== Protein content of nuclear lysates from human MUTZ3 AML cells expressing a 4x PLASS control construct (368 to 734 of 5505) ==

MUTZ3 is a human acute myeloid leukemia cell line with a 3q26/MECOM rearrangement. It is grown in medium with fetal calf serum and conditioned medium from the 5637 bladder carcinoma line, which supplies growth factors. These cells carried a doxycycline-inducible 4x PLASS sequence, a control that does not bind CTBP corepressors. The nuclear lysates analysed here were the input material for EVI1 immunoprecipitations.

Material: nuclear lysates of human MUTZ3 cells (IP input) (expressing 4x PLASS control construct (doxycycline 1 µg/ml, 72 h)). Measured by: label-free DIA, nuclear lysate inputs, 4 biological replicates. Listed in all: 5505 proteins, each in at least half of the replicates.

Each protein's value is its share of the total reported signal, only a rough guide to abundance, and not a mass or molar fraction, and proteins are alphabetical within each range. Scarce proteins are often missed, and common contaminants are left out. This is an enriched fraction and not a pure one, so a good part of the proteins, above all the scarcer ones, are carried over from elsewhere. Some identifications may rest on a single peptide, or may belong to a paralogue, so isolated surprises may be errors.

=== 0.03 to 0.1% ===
- ABCF1 ATP-binding cassette sub-family F member 1 [Q8NE71]
- ACAA1 3-ketoacyl-CoA thiolase, peroxisomal [P09110]
- ANP32B Acidic leucine-rich nuclear phosphoprotein 32 family member B [Q92688]
- ARHGDIB Rho GDP-dissociation inhibitor 2 [P52566]
- ARL6IP5 PRA1 family protein 3 [O75915]
- ARPC1B Actin-related protein 2/3 complex subunit 1B [O15143]
- ARRB1 Beta-arrestin-1 [P49407]
- ARRB2 Beta-arrestin-2 [P32121]
- ATP5MJ ATP synthase F(0) complex subunit j, mitochondrial [P56378]
- BRD3 Bromodomain-containing protein 3 [Q15059]
- CD47 Leukocyte surface antigen CD47 [Q08722]
- CDC73 Parafibromin [Q6P1J9]
- CHERP Calcium homeostasis endoplasmic reticulum protein [Q8IWX8]
- CKAP5 Cytoskeleton-associated protein 5 [Q14008]
- CMAS N-acylneuraminate cytidylyltransferase [Q8NFW8]
- CNP 2',3'-cyclic-nucleotide 3'-phosphodiesterase [P09543]
- CPSF3 Cleavage and polyadenylation specificity factor subunit 3 [Q9UKF6]
- CPSF4 Cleavage and polyadenylation specificity factor subunit 4 [O95639]
- CSTF2T Cleavage stimulation factor subunit 2 tau variant [Q9H0L4]
- CTNNBL1 Beta-catenin-like protein 1 [Q8WYA6]
- DDX1 ATP-dependent RNA helicase DDX1 [Q92499]
- EIF2S3 Eukaryotic translation initiation factor 2 subunit 3 [P41091]
- EIF4A3 Eukaryotic initiation factor 4A-III [P38919]
- EPB41L2 Band 4.1-like protein 2 [O43491]
- ERH Enhancer of rudimentary homolog [P84090]
- ERP29 Endoplasmic reticulum resident protein 29 [P30040]
- EWSR1 RNA-binding protein EWS [Q01844]
- FAU Ubiquitin-like FUBI-ribosomal protein eS30 fusion protein [P62861]
- FDXR NADPH:adrenodoxin oxidoreductase, mitochondrial [P22570]
- FKBP3 Peptidyl-prolyl cis-trans isomerase FKBP3 [Q00688]
- FUT8 Alpha-(1,6)-fucosyltransferase [Q9BYC5]
- GDI2 Rab GDP dissociation inhibitor beta [P50395]
- GGH Gamma-glutamyl hydrolase [Q92820]
- GLYR1 Cytokine-like nuclear factor N-PAC [Q49A26]
- GRK2 Beta-adrenergic receptor kinase 1 [P25098]
- GTF2F2 General transcription factor IIF subunit 2 [P13984]
- GTF3C1 General transcription factor 3C polypeptide 1 [Q12789]
- H1-10 Histone H1.10 [Q92522]
- HNRNPDL Heterogeneous nuclear ribonucleoprotein D-like [O14979]
- ILKAP Integrin-linked kinase-associated serine/threonine phosphatase 2C [Q9H0C8]
- INPP5D Phosphatidylinositol 3,4,5-trisphosphate 5-phosphatase 1 [Q92835]
- KCNAB2 Voltage-gated potassium channel subunit beta-2 [Q13303]
- KDM1A Lysine-specific histone demethylase 1A [O60341]
- KIF2A Kinesin-like protein KIF2A [O00139]
- LIG3 DNA ligase 3 [P49916]
- LRPPRC Leucine-rich PPR motif-containing protein, mitochondrial [P42704]
- LSM6 U6 snRNA-associated Sm-like protein LSm6 [P62312]
- MAGOHB Protein mago nashi homolog 2 [Q96A72]
- MRE11 Double-strand break repair protein MRE11 [P49959]
- MRPL12 Large ribosomal subunit protein bL12m [P52815]
- NACA Nascent polypeptide-associated complex subunit alpha, muscle-specific form [E9PAV3]
- NAT10 RNA cytidine acetyltransferase [Q9H0A0]
- NCBP1 Nuclear cap-binding protein subunit 1 [Q09161]
- NDUFA4 Cytochrome c oxidase subunit NDUFA4 [O00483]
- NDUFB11 NADH dehydrogenase [ubiquinone] 1 beta subcomplex subunit 11, mitochondrial [Q9NX14]
- NIP7 60S ribosome subunit biogenesis protein NIP7 homolog [Q9Y221]
- NOP2 28S rRNA (cytosine(4447)-C(5))-methyltransferase [P46087]
- NUCKS1 Nuclear ubiquitous casein and cyclin-dependent kinase substrate 1 [Q9H1E3]
- PDCD6 Programmed cell death protein 6 [O75340]
- PIN1 Peptidyl-prolyl cis-trans isomerase NIMA-interacting 1 [Q13526]
- PIN4 Peptidyl-prolyl cis-trans isomerase NIMA-interacting 4 [Q9Y237]
- POLR1A DNA-directed RNA polymerase I subunit RPA1 [O95602]
- PPIE Peptidyl-prolyl cis-trans isomerase E [Q9UNP9]
- PPIF Peptidyl-prolyl cis-trans isomerase F, mitochondrial [P30405]
- PPP2CA Serine/threonine-protein phosphatase 2A catalytic subunit alpha isoform [P67775]
- PRMT1 Protein arginine N-methyltransferase 1 [Q99873]
- PTPN1 Tyrosine-protein phosphatase non-receptor type 1 [P18031]
- RAB1B Ras-related protein Rab-1B [Q9H0U4]
- RACK1 Small ribosomal subunit protein RACK1 [P63244]
- RALY RNA-binding protein Raly [Q9UKM9]
- RANGAP1 Ran GTPase-activating protein 1 [P46060]
- RAVER1 Isoform of Q8IY67, Ribonucleoprotein PTB-binding 1 [A0A087WZ13]
- RBM14 RNA-binding protein 14 [Q96PK6]
- RBM26 RNA-binding protein 26 [Q5T8P6]
- RBMX RNA-binding motif protein, X chromosome [P38159]
- RECQL ATP-dependent DNA helicase Q1 [P46063]
- RFC4 Replication factor C subunit 4 [P35249]
- RHOG Rho-related GTP-binding protein RhoG [P84095]
- RNPS1 RNA-binding protein with serine-rich domain 1 [Q15287]
- RPL13 Large ribosomal subunit protein eL13 [P26373]
- RPL13A Large ribosomal subunit protein uL13 [P40429]
- RPL19 Large ribosomal subunit protein eL19 [P84098]
- RPL28 Large ribosomal subunit protein eL28 [P46779]
- RPL3 Large ribosomal subunit protein uL3 [P39023]
- RPL32 Large ribosomal subunit protein eL32 [P62910]
- RPL7 Large ribosomal subunit protein uL30 [P18124]
- RPS10-NUDT3 RPS10-NUDT3 readthrough, RPS10-NUDT3 readthrough [A0A1W2PQS6]
- RPS15 Small ribosomal subunit protein uS19 [P62841]
- RPS16 Small ribosomal subunit protein uS9 [P62249]
- RPS18 Small ribosomal subunit protein uS13 [P62269]
- RPS25 Small ribosomal subunit protein eS25 [P62851]
- RPS28 Small ribosomal subunit protein eS28 [P62857]
- RPS6 Small ribosomal subunit protein eS6 [P62753]
- RPS9 Small ribosomal subunit protein uS4 [P46781]
- RSRC2 Arginine/serine-rich coiled-coil protein 2 [Q7L4I2]
- RTRAF RNA transcription, translation and transport factor protein [Q9Y224]
- SARNP SAP domain-containing ribonucleoprotein [P82979]
- SDHB Succinate dehydrogenase [ubiquinone] iron-sulfur subunit, mitochondrial [P21912]
- SEPHS1 Selenide, water dikinase 1 [P49903]
- SEPTIN6 Septin-6 [Q14141]
- SERBP1 SERPINE1 mRNA-binding protein 1 [Q8NC51]
- SLFN11 Schlafen family member 11 [Q7Z7L1]
- SMARCE1 SWI/SNF-related matrix-associated actin-dependent regulator of chromatin subfamily E member 1 [Q969G3]
- SNRPB2 U2 small nuclear ribonucleoprotein B'' [P08579]
- SP100 Nuclear autoantigen Sp-100 [P23497]
- SPTAN1 Spectrin alpha chain, non-erythrocytic 1 [Q13813]
- SRSF5 Serine/arginine-rich splicing factor 5 [Q13243]
- STAG2 Cohesin subunit SA-2 [Q8N3U4]
- SUPT16H FACT complex subunit SPT16 [Q9Y5B9]
- THOC1 THO complex subunit 1 [Q96FV9]
- TIMM13 Mitochondrial import inner membrane translocase subunit Tim13 [Q9Y5L4]
- TMA16 Translation machinery-associated protein 16 [Q96EY4]
- TMA7B/TMA7 Translation machinery-associated protein 7B [A0A024R1R8]
- TOMM20 Mitochondrial import receptor subunit TOM20 homolog [Q15388]
- TPR Nucleoprotein TPR [P12270]
- TRA2B Transformer-2 protein homolog beta [P62995]
- TRIM22 E3 ubiquitin-protein ligase TRIM22 [Q8IYM9]
- TSEN34 tRNA-splicing endonuclease subunit Sen34 [Q9BSV6]
- U2SURP U2 snRNP-associated SURP motif-containing protein [O15042]
- UBE2V1 Ubiquitin-conjugating enzyme E2 variant 1 [Q13404]
- UBL5 Ubiquitin-like protein 5 [Q9BZL1]
- UQCRC1 Cytochrome b-c1 complex subunit 1, mitochondrial [P31930]
- UQCRC2 Cytochrome b-c1 complex subunit 2, mitochondrial [P22695]
- WASF2 Actin-binding protein WASF2 [Q9Y6W5]
- WDR5 WD repeat-containing protein 5 [P61964]
- YY2 Transcription factor YY2 [O15391]

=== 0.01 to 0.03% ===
- ABCE1 ATP-binding cassette sub-family E member 1 [P61221]
- ACLY ATP-citrate synthase [P53396]
- ACOT13 Acyl-coenzyme A thioesterase 13 [Q9NPJ3]
- ACP1 Low molecular weight phosphotyrosine protein phosphatase [P24666]
- ACTN1 Alpha-actinin-1 [P12814]
- AGK Acylglycerol kinase, mitochondrial [Q53H12]
- AK2 Adenylate kinase 2, mitochondrial [P54819]
- ANXA11 Annexin A11 [P50995]
- ARHGEF1 Isoform of Q92888, Rho guanine nucleotide exchange factor 1 [A0A8V8TMH9]
- ARHGEF2 Rho guanine nucleotide exchange factor 2 [Q92974]
- ARPC5L Actin-related protein 2/3 complex subunit 5-like protein [Q9BPX5]
- ASH2L Set1/Ash2 histone methyltransferase complex subunit ASH2 [Q9UBL3]
- ATP5IF1 ATPase inhibitor, mitochondrial [Q9UII2]
- ATP5PF ATP synthase peripheral stalk subunit F6, mitochondrial [P18859]
- BANF1 Barrier-to-autointegration factor [O75531]
- BCL7B B-cell CLL/lymphoma 7 protein family member B [Q9BQE9]
- BTK Tyrosine-protein kinase BTK [Q06187]
- BZW2 eIF5-mimic protein 1 [Q9Y6E2]
- C19orf53 Leydig cell tumor 10 kDa protein homolog [Q9UNZ5]
- CANX Calnexin [P27824]
- CAPN1 Calpain-1 catalytic subunit [P07384]
- CAPZA1 F-actin-capping protein subunit alpha-1 [P52907]
- CAPZB F-actin-capping protein subunit beta [P47756]
- CD2BP2 CD2 antigen cytoplasmic tail-binding protein 2 [O95400]
- CDK11A Cyclin-dependent kinase 11A [Q9UQ88]
- CDKN2AIP CDKN2A-interacting protein [Q9NXV6]
- CEBPZ CCAAT/enhancer-binding protein zeta [Q03701]
- CELF1 CUGBP Elav-like family member 1 [Q92879]
- CFL1 Cofilin-1 [P23528]
- CHD1L Chromodomain-helicase-DNA-binding protein 1-like [Q86WJ1]
- CS Citrate synthase, mitochondrial [O75390]
- CSK Tyrosine-protein kinase CSK [P41240]
- CSNK2B Casein kinase II subunit beta [P67870]
- CSRP1 Cysteine and glycine-rich protein 1 [P21291]
- CWC15 Spliceosome-associated protein CWC15 homolog [Q9P013]
- DARS1 Aspartate--tRNA ligase, cytoplasmic [P14868]
- DARS2 Aspartate--tRNA ligase, mitochondrial [Q6PI48]
- DDX18 ATP-dependent RNA helicase DDX18 [Q9NVP1]
- DDX39A ATP-dependent RNA helicase DDX39A [O00148]
- DHX16 Pre-mRNA-splicing factor ATP-dependent RNA helicase DHX16 [O60231]
- DIP2B Disco-interacting protein 2 homolog B [Q9P265]
- DIS3 Exosome complex exonuclease RRP44 [Q9Y2L1]
- DLAT Dihydrolipoyllysine-residue acetyltransferase component of pyruvate dehydrogenase complex, mitochondrial [P10515]
- DLST Dihydrolipoyllysine-residue succinyltransferase component of 2-oxoglutarate dehydrogenase complex, mitochondrial [P36957]
- DMAP1 DNA methyltransferase 1-associated protein 1 [Q9NPF5]
- DPF2 Zinc finger protein ubi-d4 [Q92785]
- EDF1 Endothelial differentiation-related factor 1 [O60869]
- EHD1 EH domain-containing protein 1 [Q9H4M9]
- EIF1B Eukaryotic translation initiation factor 1b [O60739]
- EIF5B Eukaryotic translation initiation factor 5B [O60841]
- EMG1 Ribosomal RNA small subunit methyltransferase NEP1 [Q92979]
- EPB41L3 Band 4.1-like protein 3 [Q9Y2J2]
- EXOSC10 Exosome complex component 10 [Q01780]
- EXOSC2 Exosome complex component RRP4 [Q13868]
- F11R Junctional adhesion molecule A [Q9Y624]
- FAM98A Protein FAM98A [Q8NCA5]
- FKBP2 Peptidyl-prolyl cis-trans isomerase FKBP2 [P26885]
- FLNA Filamin-A [P21333]
- FLOT2 Flotillin-2 [Q14254]
- FYN Tyrosine-protein kinase Fyn [P06241]
- GAR1 H/ACA ribonucleoprotein complex subunit 1 [Q9NY12]
- GNAI1 Guanine nucleotide-binding protein G(i) subunit alpha-1 [P63096]
- GNAS Guanine nucleotide-binding protein G(s) subunit alpha isoforms short [P63092]
- GNB2 Guanine nucleotide-binding protein G(I)/G(S)/G(T) subunit beta-2 [P62879]
- GNG5 Guanine nucleotide-binding protein G(I)/G(S)/G(O) subunit gamma-5 [P63218]
- GOT2 Aspartate aminotransferase, mitochondrial [P00505]
- GRN Progranulin [P28799]
- GSN Gelsolin [P06396]
- GTF2F1 General transcription factor IIF subunit 1 [P35269]
- GTF3C2 General transcription factor 3C polypeptide 2 [Q8WUA4]
- GTF3C4 General transcription factor 3C polypeptide 4 [Q9UKN8]
- HADH Hydroxyacyl-coenzyme A dehydrogenase, mitochondrial [Q16836]
- HDAC2 Histone deacetylase 2 [Q92769]
- HDGF Hepatoma-derived growth factor [P51858]
- HLA-DRA HLA class II histocompatibility antigen, DR alpha chain [P01903]
- HLA-DRB1 HLA class II histocompatibility antigen, DRB1 beta chain [P01911]
- HP1BP3 Heterochromatin protein 1-binding protein 3 [Q5SSJ5]
- HPF1 Histone PARylation factor 1 [Q9NWY4]
- HSPA1A/HSPA1B Heat shock 70 kDa protein 1A [P0DMV8]
- HSPA9 Stress-70 protein, mitochondrial [P38646]
- IMMT MICOS complex subunit MIC60 [Q16891]
- IMPDH2 Inosine-5'-monophosphate dehydrogenase 2 [P12268]
- INTS13 Integrator complex subunit 13 [Q9NVM9]
- IQGAP1 Ras GTPase-activating-like protein IQGAP1 [P46940]
- ISG15 Ubiquitin-like protein ISG15 [P05161]
- ITGAL Integrin alpha-L [P20701]
- KIF4A Chromosome-associated kinesin KIF4A [O95239]
- KPNB1 Importin subunit beta-1 [Q14974]
- LANCL1 Glutathione S-transferase LANCL1 [O43813]
- LASP1 LIM and SH3 domain protein 1 [Q14847]
- LBR Delta(14)-sterol reductase LBR [Q14739]
- LCP1 Plastin-2 [P13796]
- LCP2 Lymphocyte cytosolic protein 2 [Q13094]
- LETM1 Mitochondrial proton/calcium exchanger protein [O95202]
- LMAN2 Vesicular integral-membrane protein VIP36 [Q12907]
- LMNA Prelamin-A/C [P02545]
- LRWD1 Leucine-rich repeat and WD repeat-containing protein 1 [Q9UFC0]
- LUC7L3 Luc7-like protein 3 [O95232]
- MAP4 Microtubule-associated protein 4 [P27816]
- MAX Protein max [P61244]
- MAZ Myc-associated zinc finger protein [P56270]
- MBNL1 Muscleblind-like protein 1 [Q9NR56]
- MCM3 DNA replication licensing factor MCM3 [P25205]
- MCUR1 Mitochondrial calcium uniporter regulator 1 [Q96AQ8]
- MDH1 Malate dehydrogenase, cytoplasmic [P40925]
- MESD LRP chaperone MESD [Q14696]
- MKI67 Proliferation marker protein Ki-67 [P46013]
- MOB1B MOB kinase activator 1B [Q7L9L4]
- MORF4L1 Mortality factor 4-like protein 1 [Q9UBU8]
- MRRF Ribosome-recycling factor, mitochondrial [Q96E11]
- MT-ATP6 ATP synthase F(0) complex subunit a [P00846]
- MTA1 Metastasis-associated protein MTA1 [Q13330]
- MTHFD1 C-1-tetrahydrofolate synthase, cytoplasmic [P11586]
- MYL6 Myosin light polypeptide 6 [P60660]
- NBN Nibrin [O60934]
- NCBP2 Nuclear cap-binding protein subunit 2 [P52298]
- NDUFB10 NADH dehydrogenase [ubiquinone] 1 beta subcomplex subunit 10 [O96000]
- NDUFB8 NADH dehydrogenase [ubiquinone] 1 beta subcomplex subunit 8, mitochondrial [O95169]
- NDUFS3 NADH dehydrogenase [ubiquinone] iron-sulfur protein 3, mitochondrial [O75489]
- NFATC2 Nuclear factor of activated T-cells, cytoplasmic 2 [Q13469]
- NME2 Nucleoside diphosphate kinase B [P22392]
- NME4 Nucleoside diphosphate kinase, mitochondrial [O00746]
- NNT NAD(P) transhydrogenase, mitochondrial [Q13423]
- NRAS GTPase NRas [P01111]
- NUP155 Nuclear pore complex protein Nup155 [O75694]
- ORC4 Origin recognition complex subunit 4 [O43929]
- PAF1 RNA polymerase II-associated factor 1 homolog [Q8N7H5]
- PCNP PEST proteolytic signal-containing nuclear protein [Q8WW12]
- PDCD10 Programmed cell death protein 10 [Q9BUL8]
- PHB2 Prohibitin-2 [Q99623]
- PLRG1 Pleiotropic regulator 1 [O43660]
- PNN Pinin [Q9H307]
- POLR1B DNA-directed RNA polymerase I subunit RPA2 [Q9H9Y6]
- POLR1C DNA-directed RNA polymerases I and III subunit RPAC1 [O15160]
- POLR1E DNA-directed RNA polymerase I subunit RPA49 [Q9GZS1]
- POLR1F DNA-directed RNA polymerase I subunit RPA43 [Q3B726]
- POU2F1 POU domain, class 2, transcription factor 1 [P14859]
- PPIB Peptidyl-prolyl cis-trans isomerase B [P23284]
- PPIH Peptidyl-prolyl cis-trans isomerase H [O43447]
- PPIL1 Peptidyl-prolyl cis-trans isomerase-like 1 [Q9Y3C6]
- PPP1CA Serine/threonine-protein phosphatase PP1-alpha catalytic subunit [P62136]
- PPP1CB Serine/threonine-protein phosphatase PP1-beta catalytic subunit [P62140]
- PPP1R10 Serine/threonine-protein phosphatase 1 regulatory subunit 10 [Q96QC0]
- PPP2R1A Serine/threonine-protein phosphatase 2A 65 kDa regulatory subunit A alpha isoform [P30153]
- PQBP1 Polyglutamine-binding protein 1 [O60828]
- PRDX3 Thioredoxin-dependent peroxide reductase, mitochondrial [P30048]
- PRPF38B Pre-mRNA-splicing factor 38B [Q5VTL8]
- RAB27B Ras-related protein Rab-27B [O00194]
- RALA Ras-related protein Ral-A [P11233]
- RANBP1 Ran-specific GTPase-activating protein [P43487]
- RANBP2 E3 SUMO-protein ligase RanBP2 [P49792]
- RBBP5 Retinoblastoma-binding protein 5 [Q15291]
- RBM12 RNA-binding protein 12 [Q9NTZ6]
- RBM5 RNA-binding protein 5 [P52756]
- RCOR1 REST corepressor 1 [Q9UKL0]
- RFC1 Replication factor C subunit 1 [P35251]
- RFC2 Replication factor C subunit 2 [P35250]
- RFC5 Replication factor C subunit 5 [P40937]
- RNASEH2A Ribonuclease H2 subunit A [O75792]
- RNASEH2C Ribonuclease H2 subunit C [Q8TDP1]
- RNF20 E3 ubiquitin-protein ligase BRE1A [Q5VTR2]
- RNF40 E3 ubiquitin-protein ligase BRE1B [O75150]
- ROPN1L Ropporin-1-like protein [Q96C74]
- RPA3 Replication protein A 14 kDa subunit [P35244]
- RPL11 Large ribosomal subunit protein uL5 [P62913]
- RPL23 Large ribosomal subunit protein uL14 [P62829]
- RPL24 Large ribosomal subunit protein eL24 [P83731]
- RPL29 Large ribosomal subunit protein eL29 [P47914]
- RPL31 Large ribosomal subunit protein eL31 [P62899]
- RPL35 Large ribosomal subunit protein uL29 [P42766]
- RPL36A Large ribosomal subunit protein eL42 [P83881]
- RPL38 Large ribosomal subunit protein eL38 [P63173]
- RPL8 Large ribosomal subunit protein uL2 [P62917]
- RPN1 Dolichyl-diphosphooligosaccharide--protein glycosyltransferase subunit 1 [P04843]
- RPS11 Small ribosomal subunit protein uS17 [P62280]
- RPS15A Small ribosomal subunit protein uS8 [P62244]
- RPS2 Small ribosomal subunit protein uS5 [P15880]
- RPS26 Small ribosomal subunit protein eS26 [P62854]
- RPS27 Small ribosomal subunit protein eS27 [P42677]
- RPS3A Small ribosomal subunit protein eS1 [P61247]
- RPS4X Small ribosomal subunit protein eS4, X isoform [P62701]
- RSL1D1 Ribosomal L1 domain-containing protein 1 [O76021]
- SAP30BP SAP30-binding protein [Q9UHR5]
- SCAF4 SR-related and CTD-associated factor 4 [O95104]
- SEC23B Protein transport protein Sec23B [Q15437]
- SEC24C Protein transport protein Sec24C [P53992]
- SEC61B Protein transport protein Sec61 subunit beta [P60468]
- SF3B5 Splicing factor 3B subunit 5 [Q9BWJ5]
- SHMT2 Serine hydroxymethyltransferase, mitochondrial [P34897]
- SIPA1 Signal-induced proliferation-associated protein 1 [Q96FS4]
- SKP1 S-phase kinase-associated protein 1 [P63208]
- SLC2A5 Solute carrier family 2, facilitated glucose transporter member 5 [P22732]
- SMARCA2 SWI/SNF-related matrix-associated actin-dependent regulator of chromatin subfamily A member 2 [P51531]
- SMARCA5 SWI/SNF-related matrix-associated actin-dependent regulator of chromatin subfamily A member 5 [O60264]
- SMARCC1 SWI/SNF complex subunit SMARCC1 [Q92922]
- SMARCD1 SWI/SNF-related matrix-associated actin-dependent regulator of chromatin subfamily D member 1 [Q96GM5]
- SMARCD2 SWI/SNF-related matrix-associated actin-dependent regulator of chromatin subfamily D member 2 [Q92925]
- SMCHD1 Structural maintenance of chromosomes flexible hinge domain-containing protein 1 [A6NHR9]
- SNAP23 Synaptosomal-associated protein 23 [O00161]
- SRRM1 Isoform of Q8IYB3, Serine/arginine repetitive matrix protein 1 [A9Z1X7]
- SRRM2 Serine/arginine repetitive matrix protein 2 [Q9UQ35]
- SRSF10 Serine/arginine-rich splicing factor 10 [O75494]
- STMN1 Stathmin [P16949]
- STOML2 Stomatin-like protein 2, mitochondrial [Q9UJZ1]
- SUGP1 SURP and G-patch domain-containing protein 1 [Q8IWZ8]
- SUMO2 Small ubiquitin-related modifier 2 [P61956]
- SYMPK Symplekin [Q92797]
- TALDO1 Transaldolase [P37837]
- TAOK3 Serine/threonine-protein kinase TAO3 [Q9H2K8]
- TARS1 Threonine--tRNA ligase 1, cytoplasmic [P26639]
- TBL1XR1 F-box-like/WD repeat-containing protein TBL1XR1 [Q9BZK7]
- TERF2 Telomeric repeat-binding factor 2 [Q15554]
- TERF2IP Telomeric repeat-binding factor 2-interacting protein 1 [Q9NYB0]
- TFAM Transcription factor A, mitochondrial [Q00059]
- THOC3 THO complex subunit 3 [Q96J01]
- THOC5 THO complex subunit 5 [Q13769]
- THOC6 THO complex subunit 6 [Q86W42]
- THOC7 THO complex subunit 7 [Q6I9Y2]
- THYN1 Thymocyte nuclear protein 1 [Q9P016]
- TLN1 Talin-1 [Q9Y490]
- TMSB10 Thymosin beta-10 [P63313]
- TOMM40 Mitochondrial import receptor subunit TOM40 homolog [O96008]
- TOX4 TOX high mobility group box family member 4 [O94842]
- TP53BP1 TP53-binding protein 1 [Q12888]
- TPI1 Triosephosphate isomerase [P60174]
- TXLNA Alpha-taxilin [P40222]
- UBE2D2 Ubiquitin-conjugating enzyme E2 D2 [P62837]
- UBE2E3 Ubiquitin-conjugating enzyme E2 E3 [Q969T4]
- UBE2L3 Ubiquitin-conjugating enzyme E2 L3 [P68036]
- UQCRB Cytochrome b-c1 complex subunit 7 [P14927]
- USP48 Ubiquitin carboxyl-terminal hydrolase 48 [Q86UV5]
- VASP Vasodilator-stimulated phosphoprotein [P50552]
- VDAC3 Non-selective voltage-gated ion channel VDAC3 [Q9Y277]
- VIRMA Protein virilizer homolog [Q69YN4]
- WBP11 WW domain-binding protein 11 [Q9Y2W2]
- WDR18 WD repeat-containing protein 18 [Q9BV38]
- WTAP Pre-mRNA-splicing regulator WTAP [Q15007]
- XRCC1 DNA repair protein XRCC1 [P18887]
- YWHAQ 14-3-3 protein theta [P27348]
- ZC3H4 Zinc finger CCCH domain-containing protein 4 [Q9UPT8]
- ZNF768 Zinc finger protein 768 [Q9H5H4]